# Kryptolebias marmoratus XP_017267650.1 40S ribosomal protein S3a

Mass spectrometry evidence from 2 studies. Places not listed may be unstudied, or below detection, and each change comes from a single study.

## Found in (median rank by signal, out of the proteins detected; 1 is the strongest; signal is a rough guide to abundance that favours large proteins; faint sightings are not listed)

- liver: no. 74 of 800 (1 study)
- gonad: no. 160 of 370 (1 study)
- forebrain: no. 300 of 1200 (1 study)
- brain: no. 510 of 810 (1 study)